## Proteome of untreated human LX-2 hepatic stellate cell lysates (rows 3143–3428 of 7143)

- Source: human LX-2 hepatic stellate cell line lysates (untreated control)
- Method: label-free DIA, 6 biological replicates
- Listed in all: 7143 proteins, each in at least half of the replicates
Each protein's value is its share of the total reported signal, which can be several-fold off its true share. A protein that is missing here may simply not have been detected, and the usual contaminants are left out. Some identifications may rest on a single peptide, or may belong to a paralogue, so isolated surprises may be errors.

3143. CDK7 Cyclin-dependent kinase 7; 39 ppm
3144. MRPL17 Large ribosomal subunit protein bL17m; 39 ppm
3145. IFI35 Interferon-induced 35 kDa protein; 39 ppm
3146. CHMP1A Charged multivesicular body protein 1a; 39 ppm
3147. SPAG7 Sperm-associated antigen 7; 39 ppm
3148. PIK3C3 Phosphatidylinositol 3-kinase catalytic subunit type 3; 39 ppm
3149. LZIC Protein LZIC; 39 ppm
3150. MFF Mitochondrial fission factor; 39 ppm
3151. XRCC4 DNA repair protein XRCC4; 39 ppm
3152. TRA2A Transformer-2 protein homolog alpha; 39 ppm
3153. LSM14B Protein LSM14 homolog B; 39 ppm
3154. RIPK1 Receptor-interacting serine/threonine-protein kinase 1; 39 ppm
3155. AGO1 Protein argonaute-1; 39 ppm
3156. PHC2 Polyhomeotic-like protein 2; 39 ppm
3157. NDUFA4 Cytochrome c oxidase subunit NDUFA4; 39 ppm
3158. MYL6B Myosin light chain 6B; 39 ppm
3159. MRPS26 Small ribosomal subunit protein mS26; 39 ppm
3160. NUCB2 Nucleobindin-2; 39 ppm
3161. NEMF Ribosome quality control complex subunit NEMF; 39 ppm
3162. CMC4 Cx9C motif-containing protein 4; 39 ppm
3163. SOAT1 Sterol O-acyltransferase 1; 39 ppm
3164. RP2 Protein XRP2; 39 ppm
3165. MRPS24 Small ribosomal subunit protein uS3m; 39 ppm
3166. PANK4 4'-phosphopantetheine phosphatase; 39 ppm
3167. BST2 Bone marrow stromal antigen 2; 39 ppm
3168. POLR2A DNA-directed RNA polymerase II subunit RPB1; 39 ppm
3169. BAIAP2 BAR/IMD domain-containing adapter protein 2; 39 ppm
3170. SCD5 Stearoyl-CoA desaturase 5; 39 ppm
3171. MGST2 Microsomal glutathione S-transferase 2; 39 ppm
3172. ABCB7 Iron-sulfur clusters transporter ABCB7, mitochondrial; 39 ppm
3173. NCOR2 Nuclear receptor corepressor 2; 39 ppm
3174. TBC1D10B TBC1 domain family member 10B; 39 ppm
3175. BCS1L Mitochondrial chaperone BCS1; 39 ppm
3176. NIF3L1 NIF3-like protein 1; 39 ppm
3177. APOOL MICOS complex subunit MIC27; 39 ppm
3178. PEX11B Peroxisomal membrane protein 11B; 39 ppm
3179. GPSM1 G-protein-signaling modulator 1; 39 ppm
3180. ACBD3 Golgi resident protein GCP60; 39 ppm
3181. AKT1 RAC-alpha serine/threonine-protein kinase; 39 ppm
3182. THG1L Probable tRNA(His) guanylyltransferase; 39 ppm
3183. ZNF512 Zinc finger protein 512; 39 ppm
3184. CARS2 Probable cysteine--tRNA ligase, mitochondrial; 39 ppm
3185. RAB5IF GEL complex subunit OPTI; 39 ppm
3186. PPM1A Protein phosphatase 1A; 39 ppm
3187. FIBP Acidic fibroblast growth factor intracellular-binding protein; 39 ppm
3188. MMGT1 ER membrane protein complex subunit 5; 39 ppm
3189. TRAPPC6B Trafficking protein particle complex subunit 6B; 39 ppm
3190. ARAF Serine/threonine-protein kinase A-Raf; 39 ppm
3191. CXADR Coxsackievirus and adenovirus receptor; 39 ppm
3192. TMEM214 Transmembrane protein 214; 39 ppm
3193. KYAT3 Kynurenine--oxoglutarate transaminase 3; 39 ppm
3194. NSD2 Histone-lysine N-methyltransferase NSD2; 38 ppm
3195. RABGEF1 Rab5 GDP/GTP exchange factor; 38 ppm
3196. BDH1 D-beta-hydroxybutyrate dehydrogenase, mitochondrial; 38 ppm
3197. MT-CO1 Cytochrome c oxidase subunit 1; 38 ppm
3198. DOHH Deoxyhypusine hydroxylase; 38 ppm
3199. ROR2 Tyrosine-protein kinase transmembrane receptor ROR2; 38 ppm
3200. SMAD5 Mothers against decapentaplegic homolog 5; 38 ppm
3201. CDH13 Cadherin-13; 38 ppm
3202. AGA N(4)-(beta-N-acetylglucosaminyl)-L-asparaginase; 38 ppm
3203. CPD Carboxypeptidase D; 38 ppm
3204. ACOX1 Peroxisomal acyl-coenzyme A oxidase 1; 38 ppm
3205. GPN1 GPN-loop GTPase 1; 38 ppm
3206. LAMTOR2 Ragulator complex protein LAMTOR2; 38 ppm
3207. GSK3A Glycogen synthase kinase-3 alpha; 38 ppm
3208. U2SURP U2 snRNP-associated SURP motif-containing protein; 38 ppm
3209. RAE1 mRNA export factor RAE1; 38 ppm
3210. SAP18 Histone deacetylase complex subunit SAP18; 38 ppm
3211. DDI2 Protein DDI1 homolog 2; 38 ppm
3212. VTI1A Vesicle transport through interaction with t-SNAREs homolog 1A; 38 ppm
3213. MME Neprilysin; 38 ppm
3214. SENP6 Sentrin-specific protease 6; 38 ppm
3215. HMBS Porphobilinogen deaminase; 38 ppm
3216. SUPT5H Transcription elongation factor SPT5; 38 ppm
3217. MAP2K4 Dual specificity mitogen-activated protein kinase kinase 4; 38 ppm
3218. ARFGAP2 ADP-ribosylation factor GTPase-activating protein 2; 38 ppm
3219. POMP Proteasome maturation protein; 38 ppm
3220. RACGAP1 Rac GTPase-activating protein 1; 38 ppm
3221. GOLGA3 Golgin subfamily A member 3; 38 ppm
3222. RAMAC RNA guanine-N7 methyltransferase activating subunit; 38 ppm
3223. SLC12A2 Solute carrier family 12 member 2; 38 ppm
3224. SLC25A29 Mitochondrial basic amino acids transporter; 38 ppm
3225. CDC27 Cell division cycle protein 27 homolog; 38 ppm
3226. OSBPL8 Oxysterol-binding protein-related protein 8; 38 ppm
3227. MORC2 ATPase MORC2; 38 ppm
3228. ADO 2-aminoethanethiol dioxygenase; 38 ppm
3229. PSMD10 26S proteasome non-ATPase regulatory subunit 10; 38 ppm
3230. TBC1D10A TBC1 domain family member 10A; 38 ppm
3231. ZFAND3 AN1-type zinc finger protein 3; 38 ppm
3232. CRAT Carnitine O-acetyltransferase; 38 ppm
3233. RRP9 U3 small nucleolar RNA-interacting protein 2; 38 ppm
3234. GEMIN8 Gem-associated protein 8; 38 ppm
3235. WDR48 WD repeat-containing protein 48; 38 ppm
3236. ARL2BP ADP-ribosylation factor-like protein 2-binding protein; 38 ppm
3237. RPP30 Ribonuclease P protein subunit p30; 38 ppm
3238. H2AZ1/H2AZ2 Histone H2A.Z; 38 ppm
3239. FAR1 Fatty acyl-CoA reductase 1; 38 ppm
3240. MRPL32 Large ribosomal subunit protein bL32m; 38 ppm
3241. BRIX1 Ribosome biogenesis protein BRX1 homolog; 38 ppm
3242. CFAP20 Cilia- and flagella-associated protein 20; 38 ppm
3243. MTX2 Metaxin-2; 38 ppm
3244. SPAG5 Sperm-associated antigen 5; 38 ppm
3245. MRPS31 Small ribosomal subunit protein mS31; 38 ppm
3246. TACC3 Transforming acidic coiled-coil-containing protein 3; 38 ppm
3247. CPA4 Carboxypeptidase A4; 38 ppm
3248. RTCA RNA 3'-terminal phosphate cyclase; 38 ppm
3249. BCAP29 B-cell receptor-associated protein 29; 38 ppm
3250. Q6ZSR9 Uncharacterized protein FLJ45252; 38 ppm
3251. ANAPC1 Anaphase-promoting complex subunit 1; 38 ppm
3252. MEA1 Male-enhanced antigen 1; 38 ppm
3253. PSIP1 PC4 and SFRS1-interacting protein; 38 ppm
3254. ERCC6L DNA excision repair protein ERCC-6-like; 38 ppm
3255. TRNT1 CCA tRNA nucleotidyltransferase 1, mitochondrial; 38 ppm
3256. NFKBIB NF-kappa-B inhibitor beta; 37 ppm
3257. SPIN1 Spindlin-1; 37 ppm
3258. HSPG2 Basement membrane-specific heparan sulfate proteoglycan core protein; 37 ppm
3259. NFU1 NFU1 iron-sulfur cluster scaffold homolog, mitochondrial; 37 ppm
3260. EIF1AY Eukaryotic translation initiation factor 1A, Y-chromosomal; 37 ppm
3261. GCLC Glutamate--cysteine ligase catalytic subunit; 37 ppm
3262. SAP30BP SAP30-binding protein; 37 ppm
3263. GTF2B Transcription initiation factor IIB; 37 ppm
3264. CPS1 Carbamoyl-phosphate synthase [ammonia], mitochondrial; 37 ppm
3265. NHSL3 NHS-like protein 3; 37 ppm
3266. MAP1S Microtubule-associated protein 1S; 37 ppm
3267. NCKIPSD NCK-interacting protein with SH3 domain; 37 ppm
3268. CSTF2T Cleavage stimulation factor subunit 2 tau variant; 37 ppm
3269. YLPM1 YLP motif-containing protein 1; 37 ppm
3270. NDUFAB1 Acyl carrier protein, mitochondrial; 37 ppm
3271. LSM1 U6 snRNA-associated Sm-like protein LSm1; 37 ppm
3272. UBE2E2 Ubiquitin-conjugating enzyme E2 E2; 37 ppm
3273. TGFBI Transforming growth factor-beta-induced protein ig-h3; 37 ppm
3274. DNAJC21 DnaJ homolog subfamily C member 21; 37 ppm
3275. AP1S1 AP-1 complex subunit sigma-1A; 37 ppm
3276. ARMC9 LisH domain-containing protein ARMC9; 37 ppm
3277. BCL2L1 Bcl-2-like protein 1; 37 ppm
3278. CYTH3 Cytohesin-3; 37 ppm
3279. MTX1 Metaxin-1; 37 ppm
3280. CDKAL1 Threonylcarbamoyladenosine tRNA methylthiotransferase; 37 ppm
3281. GATD1 Glutamine amidotransferase-like class 1 domain-containing protein 1; 37 ppm
3282. ATP6V0A1 V-type proton ATPase 116 kDa subunit a 1; 37 ppm
3283. CERS2 Ceramide synthase 2; 37 ppm
3284. RAB4A Ras-related protein Rab-4A; 37 ppm
3285. CALCOCO2 Calcium-binding and coiled-coil domain-containing protein 2; 37 ppm
3286. NF1 Neurofibromin; 37 ppm
3287. FXR1 RNA-binding protein FXR1; 37 ppm
3288. PRKAR2B cAMP-dependent protein kinase type II-beta regulatory subunit; 37 ppm
3289. NLE1 Notchless protein homolog 1; 37 ppm
3290. GUSB Beta-glucuronidase; 37 ppm
3291. IPO11 Importin-11; 37 ppm
3292. BZW2 eIF5-mimic protein 1; 37 ppm
3293. SULT1A1 Sulfotransferase 1A1; 37 ppm
3294. CD276 CD276 antigen; 37 ppm
3295. SLC39A14 Metal cation symporter ZIP14; 37 ppm
3296. FNDC3A Fibronectin type-III domain-containing protein 3A; 37 ppm
3297. MRPS11 Small ribosomal subunit protein uS11m; 37 ppm
3298. SERINC1 Serine incorporator 1; 37 ppm
3299. CFDP1 Craniofacial development protein 1; 37 ppm
3300. NUP58 Nucleoporin p58/p45; 37 ppm
3301. FUCA2 Plasma alpha-L-fucosidase; 37 ppm
3302. DIP2B Disco-interacting protein 2 homolog B; 37 ppm
3303. MRPS15 Small ribosomal subunit protein uS15m; 37 ppm
3304. VPS33B Vacuolar protein sorting-associated protein 33B; 37 ppm
3305. MGAT1 Alpha-1,3-mannosyl-glycoprotein 2-beta-N-acetylglucosaminyltransferase; 37 ppm
3306. IPO8 Importin-8; 37 ppm
3307. KIAA0319L Dyslexia-associated protein KIAA0319-like protein; 37 ppm
3308. FSD1 Fibronectin type III and SPRY domain-containing protein 1; 37 ppm
3309. VMP1 Vacuole membrane protein 1; 37 ppm
3310. SRSF4 Serine/arginine-rich splicing factor 4; 37 ppm
3311. EPB41L1 Band 4.1-like protein 1; 37 ppm
3312. CYSTM1 Cysteine-rich and transmembrane domain-containing protein 1; 37 ppm
3313. H1-1 Histone H1.1; 37 ppm
3314. HARS2 Histidine--tRNA ligase, mitochondrial; 37 ppm
3315. GHDC GH3 domain-containing protein; 37 ppm
3316. ERG28 Ergosterol biosynthetic protein 28 homolog; 37 ppm
3317. MORF4L2 Mortality factor 4-like protein 2; 37 ppm
3318. AMFR E3 ubiquitin-protein ligase AMFR; 37 ppm
3319. TJAP1 Tight junction-associated protein 1; 37 ppm
3320. TBL1XR1 F-box-like/WD repeat-containing protein TBL1XR1; 37 ppm
3321. CDCP1 CUB domain-containing protein 1; 37 ppm
3322. SMYD5 Protein-lysine N-trimethyltransferase SMYD5; 37 ppm
3323. DHRS1 Dehydrogenase/reductase SDR family member 1; 37 ppm
3324. COMMD9 COMM domain-containing protein 9; 36 ppm
3325. PKN1 Serine/threonine-protein kinase N1; 36 ppm
3326. USP15 Ubiquitin carboxyl-terminal hydrolase 15; 36 ppm
3327. DNAH11 Dynein axonemal heavy chain 11; 36 ppm, detected in 3 of 6
3328. PRIM1 DNA primase small subunit; 36 ppm
3329. DCTN6 Dynactin subunit 6; 36 ppm
3330. MRPL54 Large ribosomal subunit protein mL54; 36 ppm
3331. COG6 Conserved oligomeric Golgi complex subunit 6; 36 ppm
3332. ACOX3 Peroxisomal acyl-coenzyme A oxidase 3; 36 ppm
3333. ZC3HAV1L Zinc finger CCCH-type antiviral protein 1-like; 36 ppm
3334. SPECC1L Cytospin-A; 36 ppm
3335. ARFIP2 Arfaptin-2; 36 ppm
3336. HIRIP3 HIRA-interacting protein 3; 36 ppm
3337. ABCC1 Multidrug resistance-associated protein 1; 36 ppm
3338. MED20 Mediator of RNA polymerase II transcription subunit 20; 36 ppm
3339. FAH Fumarylacetoacetase; 36 ppm
3340. LIPA Lysosomal acid lipase/cholesteryl ester hydrolase; 36 ppm
3341. MTMR14 Phosphatidylinositol-3,5-bisphosphate 3-phosphatase MTMR14; 36 ppm
3342. CASP2 Caspase-2; 36 ppm
3343. HEBP2 Heme-binding protein 2; 36 ppm
3344. MRPS7 Small ribosomal subunit protein uS7m; 36 ppm
3345. MRPS17 Small ribosomal subunit protein uS17m; 36 ppm
3346. FAM168A Protein FAM168A; 36 ppm
3347. IFIT5 Interferon-induced protein with tetratricopeptide repeats 5; 36 ppm
3348. MID1 E3 ubiquitin-protein ligase Midline-1; 36 ppm
3349. SAAL1 Protein SAAL1; 36 ppm
3350. ORMDL3 ORM1-like protein 3; 36 ppm
3351. FMR1 Fragile X messenger ribonucleoprotein 1; 36 ppm
3352. PES1 Pescadillo homolog; 36 ppm
3353. AP1G2 AP-1 complex subunit gamma-like 2; 36 ppm
3354. FDX1 Adrenodoxin, mitochondrial; 36 ppm
3355. JMJD6 Bifunctional arginine demethylase and lysyl-hydroxylase JMJD6; 36 ppm
3356. VPS45 Vacuolar protein sorting-associated protein 45; 36 ppm
3357. CSTF1 Cleavage stimulation factor subunit 1; 36 ppm
3358. CHRAC1 Chromatin accessibility complex protein 1; 36 ppm
3359. COG4 Conserved oligomeric Golgi complex subunit 4; 36 ppm
3360. EXOSC5 Exosome complex component RRP46; 36 ppm
3361. ATP6AP2 Renin receptor; 36 ppm
3362. VPS11 Vacuolar protein sorting-associated protein 11 homolog; 36 ppm
3363. GTF2E1 General transcription factor IIE subunit 1; 36 ppm
3364. THYN1 Thymocyte nuclear protein 1; 36 ppm
3365. NAT14 Probable N-acetyltransferase 14; 36 ppm
3366. TRIP12 E3 ubiquitin-protein ligase TRIP12; 36 ppm
3367. BROX BRO1 domain-containing protein BROX; 36 ppm
3368. GUK1 Guanylate kinase; 36 ppm
3369. ATG2B Autophagy-related protein 2 homolog B; 36 ppm
3370. PCTP Phosphatidylcholine transfer protein; 36 ppm
3371. CPT2 Carnitine O-palmitoyltransferase 2, mitochondrial; 36 ppm
3372. RBBP5 Retinoblastoma-binding protein 5; 36 ppm
3373. CNNM3 Metal transporter CNNM3; 36 ppm
3374. SLC30A1 Proton-coupled zinc antiporter SLC30A1; 36 ppm
3375. MARK2 Serine/threonine-protein kinase MARK2; 35 ppm
3376. ADAM15 Disintegrin and metalloproteinase domain-containing protein 15; 35 ppm
3377. PAF1 RNA polymerase II-associated factor 1 homolog; 35 ppm
3378. ASCC2 Activating signal cointegrator 1 complex subunit 2; 35 ppm
3379. PURB Transcriptional regulator protein Pur-beta; 35 ppm
3380. FNBP1 Formin-binding protein 1; 35 ppm
3381. PCDHGC3 Protocadherin gamma-C3; 35 ppm
3382. THOC2 THO complex subunit 2; 35 ppm
3383. CTPS2 CTP synthase 2; 35 ppm
3384. VPS18 Vacuolar protein sorting-associated protein 18 homolog; 35 ppm
3385. NDUFS7 NADH dehydrogenase [ubiquinone] iron-sulfur protein 7, mitochondrial; 35 ppm
3386. CNRIP1 CB1 cannabinoid receptor-interacting protein 1; 35 ppm
3387. CBL E3 ubiquitin-protein ligase CBL; 35 ppm
3388. TCIRG1 V-type proton ATPase 116 kDa subunit a 3; 35 ppm
3389. PSMG4 Proteasome assembly chaperone 4; 35 ppm
3390. ME1 NADP-dependent malic enzyme; 35 ppm
3391. CTSV Cathepsin L2; 35 ppm
3392. SSC5D Soluble scavenger receptor cysteine-rich domain-containing protein SSC5D; 35 ppm, detected in 5 of 6
3393. ACIN1 Apoptotic chromatin condensation inducer in the nucleus; 35 ppm
3394. TBC1D2 TBC1 domain family member 2A; 35 ppm
3395. PNPO Pyridoxine-5'-phosphate oxidase; 35 ppm
3396. MBD3 Methyl-CpG-binding domain protein 3; 35 ppm
3397. NDUFS5 NADH dehydrogenase [ubiquinone] iron-sulfur protein 5; 35 ppm
3398. POM121C Nuclear envelope pore membrane protein POM 121C; 35 ppm
3399. PRUNE2 Protein prune homolog 2; 35 ppm
3400. CRLF3 Cytokine receptor-like factor 3; 35 ppm
3401. DDX18 ATP-dependent RNA helicase DDX18; 35 ppm
3402. DERL2 Derlin-2; 35 ppm
3403. PCCB Propionyl-CoA carboxylase beta chain, mitochondrial; 35 ppm
3404. POLR2K DNA-directed RNA polymerases I, II, and III subunit RPABC4; 35 ppm
3405. FOXK2 Forkhead box protein K2; 35 ppm
3406. KCMF1 E3 ubiquitin-protein ligase KCMF1; 35 ppm
3407. ABHD10 Palmitoyl-protein thioesterase ABHD10, mitochondrial; 35 ppm
3408. NDUFAF3 NADH dehydrogenase [ubiquinone] 1 alpha subcomplex assembly factor 3; 35 ppm
3409. FAIM Fas apoptotic inhibitory molecule 1; 35 ppm
3410. BLOC1S1 Biogenesis of lysosome-related organelles complex 1 subunit 1; 35 ppm
3411. QTRT2 Queuine tRNA-ribosyltransferase accessory subunit 2; 35 ppm
3412. ATL1 Atlastin-1; 35 ppm
3413. SLC27A4 Long-chain fatty acid transport protein 4; 35 ppm
3414. YY1 Transcriptional repressor protein YY1; 35 ppm
3415. NUP43 Nucleoporin Nup43; 35 ppm
3416. ATG4B Cysteine protease ATG4B; 35 ppm
3417. PPIC Peptidyl-prolyl cis-trans isomerase C; 35 ppm
3418. USP11 Ubiquitin carboxyl-terminal hydrolase 11; 35 ppm
3419. PMM1 Phosphomannomutase 1; 35 ppm
3420. TTC4 Tetratricopeptide repeat protein 4; 35 ppm
3421. TPBG Trophoblast glycoprotein; 35 ppm
3422. UBP1 Upstream-binding protein 1; 35 ppm
3423. PTPRK Receptor-type tyrosine-protein phosphatase kappa; 35 ppm
3424. COX17 Cytochrome c oxidase copper chaperone; 35 ppm
3425. SAFB Scaffold attachment factor B1; 35 ppm
3426. MAGOHB Protein mago nashi homolog 2; 35 ppm
3427. DCUN1D5 DCN1-like protein 5; 35 ppm
3428. CLP1 Polyribonucleotide 5'-hydroxyl-kinase Clp1; 35 ppm